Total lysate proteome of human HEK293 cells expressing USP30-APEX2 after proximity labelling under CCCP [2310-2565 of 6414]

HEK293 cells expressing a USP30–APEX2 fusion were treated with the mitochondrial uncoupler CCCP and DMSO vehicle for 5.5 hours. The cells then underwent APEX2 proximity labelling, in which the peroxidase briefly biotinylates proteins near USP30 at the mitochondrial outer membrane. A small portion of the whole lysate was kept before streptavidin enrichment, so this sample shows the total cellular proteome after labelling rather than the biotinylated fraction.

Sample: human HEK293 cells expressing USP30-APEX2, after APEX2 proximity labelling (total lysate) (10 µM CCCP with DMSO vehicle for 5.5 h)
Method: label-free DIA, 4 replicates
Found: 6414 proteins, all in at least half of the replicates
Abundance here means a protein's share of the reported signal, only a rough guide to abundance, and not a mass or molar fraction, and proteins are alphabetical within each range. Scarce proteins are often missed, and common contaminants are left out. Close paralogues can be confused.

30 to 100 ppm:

| Gene | Protein |
| --- | --- |
| AAMP | Angio-associated migratory cell protein |
| AARS2 | Alanine--tRNA ligase, mitochondrial |
| ABCC1 | Multidrug resistance-associated protein 1 |
| ABI2 | Abl interactor 2 |
| ACAA1 | 3-ketoacyl-CoA thiolase, peroxisomal |
| ACOT1 | Acyl-coenzyme A thioesterase 1 |
| ACOT9 | Acyl-coenzyme A thioesterase 9, mitochondrial |
| ADO | 2-aminoethanethiol dioxygenase |
| AGA | N(4)-(beta-N-acetylglucosaminyl)-L-asparaginase |
| AKAP12 | A-kinase anchor protein 12 |
| AKAP17A | A-kinase anchor protein 17A |
| AKT1S1 | Proline-rich AKT1 substrate 1 |
| ALCAM | CD166 antigen |
| ALG8 | Dolichyl pyrophosphate Glc1Man9GlcNAc2 alpha-1,3-glucosyltransferase |
| ANAPC7 | Anaphase-promoting complex subunit 7 |
| ANXA1 | Annexin A1 |
| AP1S2 | AP-1 complex subunit sigma-2 |
| AP2A2 | AP-2 complex subunit alpha-2 |
| AP3M1 | AP-3 complex subunit mu-1 |
| AP3S2 | AP-3 complex subunit sigma-2 |
| ARAF | Serine/threonine-protein kinase A-Raf |
| ARHGEF2 | Rho guanine nucleotide exchange factor 2 |
| ARID1A | AT-rich interactive domain-containing protein 1A |
| ARMC6 | Armadillo repeat-containing protein 6 |
| ARPIN | Arpin |
| ASPSCR1 | Tether containing UBX domain for GLUT4 |
| ATAD2 | ATPase family AAA domain-containing protein 2 |
| ATG3 | Ubiquitin-like-conjugating enzyme ATG3 |
| ATP6V1H | V-type proton ATPase subunit H |
| AUP1 | Lipid droplet-regulating VLDL assembly factor AUP1 |
| B4GAT1 | Beta-1,4-glucuronyltransferase 1 |
| BOP1 | Ribosome biogenesis protein BOP1 |
| BROX | BRO1 domain-containing protein BROX |
| C11orf68 | UPF0696 protein C11orf68 |
| C8orf33 | UPF0488 protein C8orf33 |
| CALD1 | Caldesmon |
| CAMK2D | Calcium/calmodulin-dependent protein kinase type II subunit delta |
| CASP7 | Caspase-7 |
| CBL | E3 ubiquitin-protein ligase CBL |
| CCDC6 | Coiled-coil domain-containing protein 6 |
| CDC27 | Cell division cycle protein 27 homolog |
| CDK7 | Cyclin-dependent kinase 7 |
| CERT1 | Ceramide transfer protein |
| CHMP3 | Charged multivesicular body protein 3 |
| CHUK | Inhibitor of nuclear factor kappa-B kinase subunit alpha |
| CLCC1 | Chloride channel CLIC-like protein 1 |
| CLPTM1 | Putative lipid scramblase CLPTM1 |
| CMSS1 | Protein CMSS1 |
| CNOT3 | CCR4-NOT transcription complex subunit 3 |
| COX15 | Heme A synthase COX15 |
| COX6B1 | Cytochrome c oxidase subunit 6B1 |
| COX7B | Cytochrome c oxidase subunit 7B, mitochondrial |
| CPSF2 | Cleavage and polyadenylation specificity factor subunit 2 |
| CPT2 | Carnitine O-palmitoyltransferase 2, mitochondrial |
| CSTF1 | Cleavage stimulation factor subunit 1 |
| CTH | Cystathionine gamma-lyase |
| CUL5 | Cullin-5 |
| CYB5B | Cytochrome b5 type B |
| CYB5R1 | NADH-cytochrome b5 reductase 1 |
| CYRIB | CYFIP-related Rac1 interactor B |
| DBR1 | Lariat debranching enzyme |
| DCPS | m7GpppX diphosphatase |
| DECR1 | 2,4-dienoyl-CoA reductase [(3E)-enoyl-CoA-producing], mitochondrial |
| DIMT1 | Dimethyladenosine transferase |
| DNAJC11 | DnaJ homolog subfamily C member 11 |
| DNAJC17 | DnaJ homolog subfamily C member 17 |
| DOCK7 | Dedicator of cytokinesis protein 7 |
| DTD1 | D-aminoacyl-tRNA deacylase 1 |
| ECD | Protein ecdysoneless homolog |
| EIF2B5 | Translation initiation factor eIF2B subunit epsilon |
| EMC3 | ER membrane protein complex subunit 3 |
| ERMP1 | Endoplasmic reticulum metallopeptidase 1 |
| FAM136A | Protein FAM136A |
| FAM186B | Protein FAM186B |
| FBXO22 | F-box only protein 22 |
| FERMT2 | Fermitin family homolog 2 |
| FN3KRP | Ketosamine-3-kinase |
| FNTA | Protein farnesyltransferase/geranylgeranyltransferase type-1 subunit alpha |
| FUCA1 | Tissue alpha-L-fucosidase |
| GATAD2A | Transcriptional repressor p66-alpha |
| GCC1 | GRIP and coiled-coil domain-containing protein 1 |
| GCDH | Glutaryl-CoA dehydrogenase, mitochondrial |
| GCLC | Glutamate--cysteine ligase catalytic subunit |
| GEMIN6 | Gem-associated protein 6 |
| GEMIN8 | Gem-associated protein 8 |
| GET4 | Golgi to ER traffic protein 4 homolog |
| GINS1 | DNA replication complex GINS protein PSF1 |
| GK | Glycerol kinase |
| GLRX5 | Glutaredoxin-related protein 5, mitochondrial |
| GNG12 | Guanine nucleotide-binding protein G(I)/G(S)/G(O) subunit gamma-12 |
| GNL2 | Nucleolar GTP-binding protein 2 |
| GUK1 | Guanylate kinase |
| HDHD2 | Haloacid dehalogenase-like hydrolase domain-containing protein 2 |
| HELLS | Lymphoid-specific helicase |
| HPDL | 4-hydroxyphenylpyruvate dioxygenase-like protein |
| HYPK | Huntingtin-interacting protein K |
| IAH1 | Isoamyl acetate-hydrolyzing esterase 1 homolog |
| IFT25 | Intraflagellar transport protein 25 homolog |
| IRF2BPL | Probable E3 ubiquitin-protein ligase IRF2BPL |
| IWS1 | Protein IWS1 homolog |
| JAM3 | Junctional adhesion molecule C |
| KDM1A | Lysine-specific histone demethylase 1A |
| KPNA4 | Importin subunit alpha-3 |
| LARP7 | La-related protein 7 |
| LIG1 | DNA ligase 1 |
| LIG3 | DNA ligase 3 |
| LPCAT1 | Lysophosphatidylcholine acyltransferase 1 |
| LZIC | Protein LZIC |
| M6PR | Cation-dependent mannose-6-phosphate receptor |
| MAP2K4 | Dual specificity mitogen-activated protein kinase kinase 4 |
| MGST1 | Microsomal glutathione S-transferase 1 |
| MIX23 | Protein MIX23 |
| MMGT1 | ER membrane protein complex subunit 5 |
| MOB4 | MOB-like protein phocein |
| MOV10 | Helicase MOV-10 |
| MRPL14 | Large ribosomal subunit protein uL14m |
| MRPL27 | Large ribosomal subunit protein bL27m |
| MRPL34 | Large ribosomal subunit protein bL34m |
| MRPL47 | Large ribosomal subunit protein uL29m |
| MRPS15 | Small ribosomal subunit protein uS15m |
| MRPS5 | Small ribosomal subunit protein uS5m |
| MT-ND4 | NADH-ubiquinone oxidoreductase chain 4 |
| MTX1 | Metaxin-1 |
| NAA16 | N-alpha-acetyltransferase 16, NatA auxiliary subunit |
| NAGK | N-acetyl-D-glucosamine kinase |
| NAPA | Alpha-soluble NSF attachment protein |
| NCBP3 | Nuclear cap-binding protein subunit 3 |
| NDUFB6 | NADH dehydrogenase [ubiquinone] 1 beta subcomplex subunit 6 |
| NDUFB8 | NADH dehydrogenase [ubiquinone] 1 beta subcomplex subunit 8, mitochondrial |
| NEDD1 | Protein NEDD1 |
| NHERF2 | Na(+)/H(+) exchange regulatory cofactor NHE-RF2 |
| NIF3L1 | NIF3-like protein 1 |
| NIT1 | Deaminated glutathione amidase |
| NOC2L | Nucleolar complex protein 2 homolog |
| NOL6 | Nucleolar protein 6 |
| NOP14 | Nucleolar protein 14 |
| NQO2 | Ribosyldihydronicotinamide dehydrogenase [quinone] |
| NUDT19 | Acyl-coenzyme A diphosphatase NUDT19 |
| NUP214 | Nuclear pore complex protein Nup214 |
| NUP37 | Nucleoporin Nup37 |
| NUP43 | Nucleoporin Nup43 |
| NUP62 | Nuclear pore glycoprotein p62 |
| OCLN | Occludin |
| OGDH | 2-oxoglutarate dehydrogenase complex component E1 |
| OGFR | Opioid growth factor receptor |
| OGT | UDP-N-acetylglucosamine--peptide N-acetylglucosaminyltransferase 110 kDa subunit |
| OPA1 | Dynamin-like GTPase OPA1, mitochondrial |
| OSBP | Oxysterol-binding protein 1 |
| OSBPL9 | Oxysterol-binding protein-related protein 9 |
| OSTF1 | Osteoclast-stimulating factor 1 |
| OXA1L | Mitochondrial inner membrane protein OXA1L |
| OXCT1 | Succinyl-CoA:3-ketoacid coenzyme A transferase 1, mitochondrial |
| P3H3 | Prolyl 3-hydroxylase 3 |
| PAAF1 | Proteasomal ATPase-associated factor 1 |
| PAF1 | RNA polymerase II-associated factor 1 homolog |
| PALLD | Palladin |
| PAPOLA | Poly(A) polymerase alpha |
| PAXX | Protein PAXX |
| PCID2 | PCI domain-containing protein 2 |
| PDCD11 | Protein RRP5 homolog |
| PDLIM7 | PDZ and LIM domain protein 7 |
| PFDN5 | Prefoldin subunit 5 |
| PICALM | Phosphatidylinositol-binding clathrin assembly protein |
| PIGK | GPI-anchor transamidase |
| PIH1D1 | PIH1 domain-containing protein 1 |
| PIKFYVE | 1-phosphatidylinositol 3-phosphate 5-kinase |
| PIP4K2C | Phosphatidylinositol 5-phosphate 4-kinase type-2 gamma |
| PITPNA | Phosphatidylinositol transfer protein alpha isoform |
| PKN2 | Serine/threonine-protein kinase N2 |
| POLR1A | DNA-directed RNA polymerase I subunit RPA1 |
| POLR1E | DNA-directed RNA polymerase I subunit RPA49 |
| PPCS | Phosphopantothenate--cysteine ligase |
| PPIL3 | Peptidyl-prolyl cis-trans isomerase-like 3 |
| PPIL4 | Peptidyl-prolyl cis-trans isomerase-like 4 |
| PPM1A | Protein phosphatase 1A |
| PPP1R12A | Protein phosphatase 1 regulatory subunit 12A |
| PPP1R2 | Protein phosphatase inhibitor 2 |
| PPP1R8 | Nuclear inhibitor of protein phosphatase 1 |
| PPP4C | Serine/threonine-protein phosphatase 4 catalytic subunit |
| PPP4R3A | Serine/threonine-protein phosphatase 4 regulatory subunit 3A |
| PRPF38A | Pre-mRNA-splicing factor 38A |
| PTBP3 | Polypyrimidine tract-binding protein 3 |
| PTDSS2 | Phosphatidylserine synthase 2 |
| PUDP | Pseudouridine-5'-phosphatase |
| PUM3 | Pumilio homolog 3 |
| RAB3GAP2 | Rab3 GTPase-activating protein non-catalytic subunit |
| RABGGTA | Geranylgeranyl transferase type-2 subunit alpha |
| RABIF | Guanine nucleotide exchange factor MSS4 |
| RALBP1 | RalA-binding protein 1 |
| RFC1 | Replication factor C subunit 1 |
| RHOG | Rho-related GTP-binding protein RhoG |
| RHOT2 | Mitochondrial Rho GTPase 2 |
| RIDA | 2-iminobutanoate/2-iminopropanoate deaminase |
| RMDN3 | Regulator of microtubule dynamics protein 3 |
| RNF20 | E3 ubiquitin-protein ligase BRE1A |
| RPP38 | Ribonuclease P protein subunit p38 |
| RRAGA | Ras-related GTP-binding protein A |
| RRP9 | U3 small nucleolar RNA-interacting protein 2 |
| RWDD1 | RWD domain-containing protein 1 |
| SARS2 | Serine--tRNA ligase, mitochondrial |
| SART1 | U4/U6.U5 tri-snRNP-associated protein 1 |
| SCFD1 | Sec1 family domain-containing protein 1 |
| SCML2 | Sex comb on midleg-like protein 2 |
| SDSL | Serine dehydratase-like |
| SEC24A | Protein transport protein Sec24A |
| SESN2 | Sestrin-2 |
| SH3GLB1 | Endophilin-B1 |
| SHMT1 | Serine hydroxymethyltransferase, cytosolic |
| SKIC3 | Superkiller complex protein 3 |
| SLC35A4 | SLC35A4 upstream open reading frame protein |
| SLC35B2 | Adenosine 3'-phospho 5'-phosphosulfate transporter 1 |
| SMARCB1 | SWI/SNF-related matrix-associated actin-dependent regulator of chromatin subfamily B member 1 |
| SMARCD2 | SWI/SNF-related matrix-associated actin-dependent regulator of chromatin subfamily D member 2 |
| SNTB2 | Beta-2-syntrophin |
| SNX9 | Sorting nexin-9 |
| SPART | Spartin |
| SPRYD4 | SPRY domain-containing protein 4 |
| SRA1 | Steroid receptor RNA activator 1 |
| STAMBP | STAM-binding protein |
| STIM1 | Stromal interaction molecule 1 |
| SUN1 | SUN domain-containing protein 1 |
| SUPV3L1 | ATP-dependent RNA helicase SUPV3L1, mitochondrial |
| SURF6 | Surfeit locus protein 6 |
| TARS2 | Threonine--tRNA ligase, mitochondrial |
| TBCC | Tubulin-specific chaperone C |
| TEX10 | Testis-expressed protein 10 |
| THOC5 | THO complex subunit 5 |
| TIMMDC1 | Complex I assembly factor TIMMDC1, mitochondrial |
| TKFC | Triokinase/FMN cyclase |
| TLE3 | Transducin-like enhancer protein 3 |
| TMA16 | Translation machinery-associated protein 16 |
| TMEM160 | Transmembrane protein 160 |
| TMEM30A | Cell cycle control protein 50A |
| TMEM70 | Transmembrane protein 70, mitochondrial |
| TMT1A | Thiol S-methyltransferase TMT1A |
| TNPO3 | Transportin-3 |
| TRUB1 | Pseudouridylate synthase TRUB1 |
| TSG101 | Tumor susceptibility gene 101 protein |
| TUBGCP4 | Gamma-tubulin complex component 4 |
| TXNL4A | Thioredoxin-like protein 4A |
| UBE2C | Ubiquitin-conjugating enzyme E2 C |
| UBE2G2 | Ubiquitin-conjugating enzyme E2 G2 |
| UBE3A | Ubiquitin-protein ligase E3A |
| UBQLN1 | Ubiquilin-1 |
| UCK2 | Uridine-cytidine kinase 2 |
| USP15 | Ubiquitin carboxyl-terminal hydrolase 15 |
| USP48 | Ubiquitin carboxyl-terminal hydrolase 48 |
| UTP14A | U3 small nucleolar RNA-associated protein 14 homolog A |
| UTP15 | U3 small nucleolar RNA-associated protein 15 homolog |
| UTP18 | U3 small nucleolar RNA-associated protein 18 homolog |
| UTP25 | U3 small nucleolar RNA-associated protein 25 homolog |
| VPS18 | Vacuolar protein sorting-associated protein 18 homolog |
| WDR3 | WD repeat-containing protein 3 |
| YY1 | Transcriptional repressor protein YY1 |
| ZNF512 | Zinc finger protein 512 |
| ZNF638 | Zinc finger protein 638 |